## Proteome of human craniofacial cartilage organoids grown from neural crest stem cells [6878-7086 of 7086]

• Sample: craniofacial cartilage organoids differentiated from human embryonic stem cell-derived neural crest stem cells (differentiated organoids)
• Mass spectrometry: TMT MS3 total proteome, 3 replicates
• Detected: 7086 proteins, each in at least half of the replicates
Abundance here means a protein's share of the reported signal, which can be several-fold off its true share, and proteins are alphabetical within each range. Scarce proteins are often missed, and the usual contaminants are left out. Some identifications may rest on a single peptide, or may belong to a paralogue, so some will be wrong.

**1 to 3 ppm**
AASDH; ABCB9; ABHD18; ADAMTS12; ALKBH3; ANKRD16; AP1AR; APCDD1; ARRDC1; ASB1; BICRAL; BTBD10; CABLES2; CCDC120; CCNC; CDPF1; CEACAM1; CELSR1; CNTROB; COA5; COBL; CTC1; CYP26C1; DENND5A; DLL3; DNAJC28; DPH3; DTWD2.
DUSP14; E2F1; ECM1; EEF1AKMT4-ECE2; EFCC1; EOLA1; EPB41L4A; ETAA1; FAM83G; FEM1A; FGFR2; GABRA3; GDF10; HAAO; HSD11B1L; IFI44L; IRAG1; ITIH6; KCNH2; KDM4D; KEL; KLF3; KMT5C; LEFTY1; LRRC49; LZTR1; MAP3K11; MAPKBP1.
MEF2A; MICAL2; MOSPD3; MSANTD3; NDOR1; NECAB2; NGRN; NR1D1; ODC1; OLFM3; PANK3; PAPLN; PCMTD1; PCSK2; PLA2G6; POLM; PPEF1; PPP1R17; PPP2R3C; PRKN; PTPRM; PYGM; PYGO1; RAB36; RAC2; RGS12; RUNDC1; S1PR2.
SH3BP2; SLC1A2; SPIN3; STAMBPL1; STOML1; SZT2; TAB3; TANGO2; TBRG1; TGIF1; TIGD2; TINF2; TM2D3; TMEM101; TMEM98; TNFRSF10C; TNRC6A; TRIM68; TUSC1; TYRO3; UBE2B; VAMP5; WDR54; ZBTB39; ZBTB4; ZFPM1; ZNF197; ZNF280B.
ZNF398; ZNF407; ZNF420; ZNF688; ZNF865; ZSCAN20.

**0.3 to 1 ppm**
ADIPOR1; AMER1; ARHGAP15; ARHGEF5; ARMC7; ATXN7L1; C14orf93; C4orf46; CACNG7; CC2D2A; CCDC77; CDC25C.
CIBAR1; CILK1; COPRS; CPN2; DUSP7; ELOVL2; FANCE; FBXO10; FGD3; FICD; FIGNL2; FLYWCH1.
FUT9; FYB2; FZR1; G2E3; GANC; GDF7; HOMEZ; IP6K2; IRS1; ITPRIPL1; KANSL1; KATNBL1.
KLHL12; KLHL15; KPTN; LIPT2; LONRF2; LRRC4C; MBD6; MDM1; MRNIP; NHS; NPY; NSMF.
OTUB2; OXLD1; PCGF5; PGAP6; PKN3; PLA2G12A; PLAGL2; PLEKHG1; PRKCZ; PWWP2B; RBL1; RCE1.
RGS7; RNF130; SCRT2; SLC22A17; SLC39A8; SLC49A4; SMIM19; STRADB; TMEM129; TRIM8; TTBK2; TTLL5.
WTIP; ZBTB26; ZCCHC10; ZDHHC18; ZNF184; ZNF624; ZSCAN26; ZSCAN31.

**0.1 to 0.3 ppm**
ABHD13; CENPM; CSRNP2; EFHC1; HELB; MEA1; MYO15A; RAB11FIP4; RAD51B; USP21.
ZDHHC7.